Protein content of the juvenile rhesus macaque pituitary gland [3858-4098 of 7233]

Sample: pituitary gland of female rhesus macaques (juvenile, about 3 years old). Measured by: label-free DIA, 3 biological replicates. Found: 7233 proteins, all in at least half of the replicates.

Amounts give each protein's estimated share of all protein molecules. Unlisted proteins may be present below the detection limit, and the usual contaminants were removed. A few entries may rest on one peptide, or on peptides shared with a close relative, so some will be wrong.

3858. BNIP2, BCL2 interacting protein 2: 9.9 ppm
3859. PPIE, Peptidyl-prolyl cis-trans isomerase E: 9.9 ppm
3860. DNAJC6, Auxilin: 9.9 ppm
3861. REPS1, RALBP1 associated Eps domain containing 1: 9.9 ppm
3862. FUNDC2, FUN14 domain-containing protein 2: 9.9 ppm
3863. EMC4, ER membrane protein complex subunit 4: 9.9 ppm
3864. P3H4, Endoplasmic reticulum protein SC65: 9.9 ppm
3865. TGOLN2, Trans-golgi network protein 2: 9.9 ppm
3866. SHOC2, Leucine-rich repeat protein SHOC-2: 9.9 ppm
3867. EGK_21521, Charged multivesicular body protein 7: 9.9 ppm
3868. RASA4, Ras GTPase-activating protein 4 isoform 1: 9.9 ppm
3869. GYS2, Glycogen [starch] synthase: 9.9 ppm
3870. A0A1D5QC08: 9.9 ppm
3871. A0A1D5R1G4: 9.9 ppm
3872. PIGU, Phosphatidylinositol glycan anchor biosynthesis class U: 9.9 ppm
3873. NFYB, Nuclear transcription factor Y subunit beta: 9.9 ppm
3874. FCGRT, IgG receptor FcRn large subunit p51: 9.9 ppm
3875. EGK_08545, TOM1-like protein 1: 9.9 ppm
3876. F6Y9T7: 9.9 ppm
3877. F7BKZ5: 9.9 ppm
3878. SLTM, SAFB-like transcription modulator: 9.9 ppm
3879. CERS4, Ceramide synthase 4: 9.9 ppm
3880. NAT10, RNA cytidine acetyltransferase: 9.9 ppm
3881. CCER2, Coiled-coil glutamate rich protein 2: 9.9 ppm
3882. TMEM70, Transmembrane protein 70: 9.9 ppm
3883. COMMD8, COMM domain containing 8: 9.9 ppm
3884. EGK_18301, Protein PALS1: 9.9 ppm
3885. SPNS1, Protein spinster homolog 1: 9.9 ppm
3886. PDCL, Phosducin-like protein: 9.9 ppm
3887. UACA, Uveal autoantigen with coiled-coil domains and ankyrin repeats: 9.9 ppm
3888. C1orf163, Cytochrome c oxidase assembly factor 7: 9.9 ppm
3889. EGK_13890, D-ribitol-5-phosphate cytidylyltransferase: 9.9 ppm
3890. SEC24B, SEC24 homolog B, COPII coat complex component: 9.8 ppm
3891. SNAPIN, SNARE-associated protein Snapin: 9.8 ppm
3892. PRPSAP1, Phosphoribosyl pyrophosphate synthase-associated protein 1: 9.8 ppm
3893. MDN1, Midasin: 9.8 ppm
3894. CTPS2, CTP synthase: 9.8 ppm
3895. F6XD71: 9.8 ppm
3896. TIMM23, Mitochondrial import inner membrane translocase subunit TIM23: 9.8 ppm
3897. PKLR, Pyruvate kinase: 9.8 ppm
3898. MRPL15, Large ribosomal subunit protein uL15m: 9.8 ppm
3899. STYXL1, Serine/threonine/tyrosine interacting like 1: 9.8 ppm
3900. AES, Amino-terminal enhancer of split isoform b: 9.8 ppm
3901. TBCEL, Tubulin-specific chaperone cofactor E-like protein: 9.8 ppm
3902. RBM22, Pre-mRNA-splicing factor RBM22: 9.8 ppm
3903. SEC24A, SEC24 homolog A, COPII coat complex component: 9.8 ppm
3904. NRDC, Nardilysin: 9.8 ppm
3905. ARL10, ADP ribosylation factor like GTPase 10: 9.8 ppm
3906. MFSD8, Major facilitator superfamily domain containing 8: 9.8 ppm
3907. EGK_03043, ER lumen protein-retaining receptor: 9.8 ppm
3908. TBC1D13, TBC1 domain family member 13: 9.8 ppm
3909. A0A1D5R483: 9.8 ppm
3910. C14H11orf68, Basophilic leukemia-expressed protein Bles03: 9.8 ppm
3911. GRIPAP1, GRIP1 associated protein 1: 9.7 ppm
3912. MEAF6, Chromatin modification-related protein MEAF6: 9.7 ppm, detected in 2 of 3
3913. PPP1R14B, Protein phosphatase 1 regulatory subunit 14: 9.7 ppm
3914. EGK_19349, Plectin: 9.7 ppm
3915. HLCS, Biotin--protein ligase: 9.7 ppm
3916. F6XRL0: 9.7 ppm
3917. RBM33, RNA-binding protein 33: 9.7 ppm, detected in 2 of 3
3918. SSBP3, Single stranded DNA binding protein 3: 9.7 ppm
3919. CD82, Tetraspanin: 9.7 ppm
3920. CES1, Carboxylic ester hydrolase: 9.7 ppm
3921. STXBP2, Syntaxin binding protein 2: 9.7 ppm
3922. N4BP1, NEDD4-binding protein 1: 9.7 ppm
3923. ZFYVE26, Zinc finger FYVE domain-containing protein 26: 9.7 ppm, detected in 2 of 3
3924. VPS41, Vacuolar protein sorting-associated protein 41 homolog: 9.7 ppm
3925. FADD, FAS-associated death domain protein: 9.7 ppm
3926. FBXO4, F-box only protein 4: 9.7 ppm
3927. RBM45, RNA-binding protein 45: 9.7 ppm
3928. XPO5, Exportin-5: 9.7 ppm
3929. CCDC86, Coiled-coil domain-containing protein 86: 9.7 ppm, detected in 2 of 3
3930. EGK_04243, Sin3 histone deacetylase corepressor complex component SDS3: 9.7 ppm
3931. F12, Coagulation factor XII: 9.7 ppm
3932. PEX14, Peroxisomal membrane protein PEX14: 9.7 ppm
3933. STX8, Syntaxin-8: 9.7 ppm
3934. A0A1D5QWA3: 9.6 ppm
3935. MRPL1, Large ribosomal subunit protein uL1m: 9.6 ppm
3936. ZW10, Centromere/kinetochore protein zw10 homolog: 9.6 ppm
3937. A0A1D5QI80: 9.6 ppm
3938. CLCN7, Chloride channel protein: 9.6 ppm
3939. KHDRBS3, KH RNA binding domain containing, signal transduction associated 3: 9.6 ppm
3940. TMCO1, Calcium load-activated calcium channel: 9.6 ppm
3941. EGK_06926, Apolipoprotein A-IV: 9.6 ppm
3942. MTFR1L, Mitochondrial fission regulator: 9.6 ppm
3943. EGK_03953, Palmitoyltransferase: 9.6 ppm
3944. ABCD3, ATP-binding cassette sub-family D member 3: 9.6 ppm
3945. A0A1D5QV07: 9.6 ppm
3946. F7HDP8: 9.6 ppm
3947. A0A1D5QKQ0: 9.6 ppm
3948. MIOS, GATOR2 complex protein MIOS: 9.6 ppm
3949. FSD1L, RING-type E3 ubiquitin transferase: 9.6 ppm
3950. A0A1D5QLS5: 9.6 ppm, detected in 2 of 3
3951. FAM210A, Protein FAM210A: 9.6 ppm
3952. BICD2, Protein bicaudal D homolog 2 isoform 1: 9.5 ppm
3953. RAP2A, Ras-related protein Rap-2: 9.5 ppm
3954. STARD10, StAR related lipid transfer domain containing 10: 9.5 ppm
3955. F7H6A0: 9.5 ppm
3956. TRIM29, Tripartite motif-containing protein 29: 9.5 ppm
3957. EGK_12556, GP-PDE domain-containing protein: 9.5 ppm
3958. EGK_20166, Uroporphyrinogen-III synthase: 9.5 ppm
3959. RCOR1, REST corepressor 1: 9.5 ppm
3960. EGK_04097, Vesicular glutamate transporter 3: 9.5 ppm
3961. FBXO6, F-box protein 6: 9.5 ppm
3962. PHF14, PHD finger protein 14: 9.5 ppm
3963. ZC3H18, Zinc finger CCCH-type containing 18: 9.5 ppm
3964. EGK_00765, Coiled-coil and C2 domain-containing protein 1B: 9.5 ppm
3965. A0A1D5RHC7: 9.5 ppm
3966. BRI3, Membrane protein BRI3: 9.5 ppm
3967. HDDC3, Guanosine-3',5'-bis(diphosphate) 3'-pyrophosphohydrolase MESH1: 9.5 ppm
3968. EGK_05339, Polyribonucleotide nucleotidyltransferase 1, mitochondrial: 9.5 ppm
3969. NPC1, NPC intracellular cholesterol transporter 1: 9.5 ppm
3970. CHERP, Calcium homeostasis endoplasmic reticulum protein: 9.5 ppm
3971. MYL1, Myosin light chain 1/3, skeletal muscle isoform: 9.5 ppm, detected in 2 of 3
3972. TMTC3, Protein O-mannosyl-transferase TMTC3: 9.5 ppm
3973. TXNDC9, Thioredoxin domain-containing protein 9: 9.5 ppm
3974. F13A1, Coagulation factor XIII A chain: 9.5 ppm
3975. F6SHW5: 9.4 ppm
3976. F7HGX9: 9.4 ppm
3977. POLDIP3, Polymerase delta-interacting protein 3: 9.4 ppm
3978. PTBP2, Polypyrimidine tract-binding protein 2: 9.4 ppm
3979. A0A1D5R940, Ig-like domain-containing protein: 9.4 ppm, detected in 2 of 3
3980. SLC4A2, Anion exchange protein: 9.4 ppm
3981. DARS2, Aspartate--tRNA ligase, mitochondrial: 9.4 ppm
3982. MAN2A2, Alpha-mannosidase: 9.4 ppm
3983. EGK_08981, Lethal giant larvae homologue 2 domain-containing protein: 9.4 ppm
3984. C14orf101, Transmembrane protein 260: 9.4 ppm
3985. MADD, MAP kinase-activating death domain protein: 9.4 ppm
3986. CNOT10, CCR4-NOT transcription complex subunit 10: 9.4 ppm
3987. HSBP1, Heat shock factor-binding protein 1: 9.4 ppm
3988. YME1L1, ATP-dependent zinc metalloprotease YME1L1: 9.4 ppm
3989. PTRHD1, peptidyl-tRNA hydrolase: 9.4 ppm
3990. A0A1D5QNY9: 9.4 ppm
3991. RABEP1, Rab GTPase-binding effector protein 1: 9.4 ppm
3992. CMTR1, Cap-specific mRNA (nucleoside-2'-O-)-methyltransferase 1: 9.4 ppm
3993. WDR33, pre-mRNA 3' end processing protein WDR33: 9.4 ppm
3994. F7DTM2: 9.4 ppm
3995. ATXN7L3B, Ataxin 7-like 3B: 9.3 ppm
3996. BBS9, Bardet-Biedl syndrome 9: 9.3 ppm
3997. GALNT11, Polypeptide N-acetylgalactosaminyltransferase: 9.3 ppm
3998. CCDC9, Coiled-coil domain containing 9: 9.3 ppm
3999. EGK_05315, Protein phosphatase 1 regulatory subunit 21: 9.3 ppm
4000. EXOSC6, Exosome complex component MTR3: 9.3 ppm
4001. EGK_06090, Amino acid transporter heavy chain SLC3A2: 9.3 ppm
4002. EFNA1, Ephrin-A1: 9.3 ppm
4003. A0A1D5QEA3: 9.3 ppm
4004. ABCG2, Broad substrate specificity ATP-binding cassette transporter ABCG2: 9.3 ppm
4005. EGK_15253, Monofunctional C1-tetrahydrofolate synthase, mitochondrial: 9.3 ppm
4006. PPIL4, Peptidyl-prolyl cis-trans isomerase: 9.3 ppm
4007. EGK_03210, Arylsulfatase A: 9.3 ppm
4008. TUSC3, Tumor suppressor candidate 3: 9.3 ppm
4009. ARHGEF1, Rho guanine nucleotide exchange factor 1: 9.3 ppm
4010. SLC25A40, Mitochondrial glutathione transporter SLC25A40: 9.3 ppm
4011. AGAP1, Arf-GAP with GTPase, ANK repeat and PH domain-containing protein 1: 9.3 ppm
4012. RWDD3, RWD domain containing 3: 9.3 ppm
4013. BAG3, BAG family molecular chaperone regulator 3: 9.3 ppm
4014. F6QIT0: 9.3 ppm
4015. POLR2K, DNA-directed RNA polymerases I, II, and III subunit RPABC4: 9.3 ppm
4016. PSMG1, Proteasome assembly chaperone 1: 9.3 ppm
4017. SERGEF, Secretion-regulating guanine nucleotide exchange factor: 9.3 ppm
4018. A0A1D5RDF7: 9.3 ppm
4019. LARS2, leucine--tRNA ligase: 9.3 ppm
4020. VPS35L, VPS35 endosomal protein-sorting factor-like: 9.3 ppm
4021. EGK_14023, Nicotinamide phosphoribosyltransferase: 9.2 ppm
4022. LDAH, Lipid droplet-associated hydrolase: 9.2 ppm
4023. CMIP, C-Maf-inducing protein: 9.2 ppm
4024. C1QC, Complement C1q C chain: 9.2 ppm
4025. A0A1D5QM15: 9.2 ppm
4026. F7BM73: 9.2 ppm
4027. OARD1, ADP-ribose glycohydrolase OARD1: 9.2 ppm
4028. BUD31, Protein BUD31 homolog: 9.2 ppm
4029. EGK_01943, Nucleoside diphosphate kinase homolog 7: 9.2 ppm
4030. THNSL2, Threonine synthase-like 2: 9.2 ppm
4031. TSPYL4, Testis-specific Y-encoded-like protein 4: 9.2 ppm
4032. F7DDD4: 9.2 ppm
4033. COA5, Cytochrome c oxidase assembly factor 5: 9.2 ppm
4034. COQ3, Ubiquinone biosynthesis O-methyltransferase, mitochondrial: 9.2 ppm
4035. MCOLN1, Mucolipin TRP cation channel 1: 9.2 ppm
4036. MAPK8IP3, C-Jun-amino-terminal kinase-interacting protein 3: 9.2 ppm
4037. CYB561, Transmembrane ascorbate-dependent reductase CYB561: 9.2 ppm
4038. GABARAPL1, GABA type A receptor associated protein like 1: 9.2 ppm
4039. RTBDN, Retbindin: 9.2 ppm
4040. PDLIM7, PDZ and LIM domain protein 7: 9.2 ppm
4041. EGK_15513, Afadin: 9.2 ppm
4042. MAP1LC3A, Microtubule associated protein 1 light chain 3 alpha: 9.1 ppm
4043. NKIRAS2, NF-kappa-B inhibitor-interacting Ras-like protein 2: 9.1 ppm
4044. DLG2, Discs large MAGUK scaffold protein 2: 9.1 ppm
4045. SLC39A14, Metal cation symporter ZIP14: 9.1 ppm
4046. A0A1D5QZV7: 9.1 ppm
4047. F7CVA5: 9.1 ppm
4048. F6RD69: 9.1 ppm
4049. VPS39, VPS39 subunit of HOPS complex: 9.1 ppm
4050. MOCS1, Molybdenum cofactor biosynthesis protein 1: 9.1 ppm, detected in 2 of 3
4051. MRPL37, Large ribosomal subunit protein mL37: 9.1 ppm
4052. MRPL20, Large ribosomal subunit protein bL20m: 9.1 ppm
4053. F6PTJ8: 9.1 ppm
4054. GDAP1L1, Ganglioside induced differentiation associated protein 1 like 1: 9.1 ppm
4055. LGALS3, Galectin: 9.1 ppm
4056. FIP1L1, Pre-mRNA 3'-end-processing factor FIP1: 9.1 ppm
4057. NECTIN1, Nectin-1: 9.1 ppm
4058. F6V5X8: 9.1 ppm
4059. CA11, Carbonic anhydrase-related protein 11: 9.1 ppm
4060. MRPS31, Small ribosomal subunit protein mS31: 9 ppm
4061. TMEM234, Transmembrane protein 234: 9 ppm
4062. CDS1, Phosphatidate cytidylyltransferase: 9 ppm
4063. F7FET2: 9 ppm
4064. MRPL44, Large ribosomal subunit protein mL44: 9 ppm
4065. IWS1, Protein IWS1 homolog: 9 ppm
4066. PPP4R3A, SMEK homolog 1: 9 ppm
4067. EGK_10174, Protein Hook-like protein 2: 9 ppm
4068. TSSC4, U5 small nuclear ribonucleoprotein TSSC4: 9 ppm
4069. CTSF, Cathepsin F: 9 ppm
4070. DKK3, Dickkopf-related protein 3: 9 ppm
4071. NDUFAF4, NADH dehydrogenase [ubiquinone] 1 alpha subcomplex assembly factor 4: 9 ppm
4072. LRRC20, Leucine rich repeat containing 20: 9 ppm
4073. NRF1, Nuclear respiratory factor 1: 9 ppm
4074. CDRT4, Golgi apparatus membrane protein TVP23 homolog: 9 ppm
4075. A0A1D5QWW6: 9 ppm
4076. COX1, Cytochrome c oxidase subunit 1: 9 ppm
4077. SRBD1, S1 RNA-binding domain-containing protein 1: 9 ppm
4078. RUNDC3A, RUN domain-containing protein 3A: 9 ppm
4079. EGK_03797, Coenzyme Q-binding protein COQ10 START domain-containing protein: 9 ppm
4080. A0A1D5QHR8: 9 ppm
4081. EGK_00835, Dedicator of cytokinesis protein 7: 9 ppm
4082. A0A1D5R6T2: 9 ppm
4083. KIF21A, Kinesin-like protein KIF21A: 9 ppm
4084. A0A1D5QNG0: 8.9 ppm
4085. EGK_18241, Reticulon: 8.9 ppm, detected in 2 of 3
4086. THBS3, Thrombospondin 3: 8.9 ppm
4087. CTR9, RNA polymerase-associated protein CTR9 homolog: 8.9 ppm
4088. A0A1D5R394, Large ribosomal subunit protein bL27m: 8.9 ppm
4089. ANKLE2, Ankyrin repeat and LEM domain-containing protein 2: 8.9 ppm
4090. MTCL1, Microtubule crosslinking factor 1: 8.9 ppm
4091. ADGRL2, Adhesion G protein-coupled receptor L2: 8.9 ppm
4092. EGK_14184, Zinc finger CCCH-type antiviral protein 1: 8.9 ppm
4093. A0A1D5R4B2: 8.9 ppm
4094. EGK_13124, Mitochondrial inner membrane m-AAA protease component paraplegin: 8.9 ppm
4095. CARM1, Histone-arginine methyltransferase CARM1: 8.9 ppm
4096. RBPMS, RNA binding protein, mRNA processing factor: 8.9 ppm
4097. PTPN6, Tyrosine-protein phosphatase non-receptor type: 8.9 ppm
4098. COQ6, Ubiquinone biosynthesis monooxygenase COQ6, mitochondrial: 8.9 ppm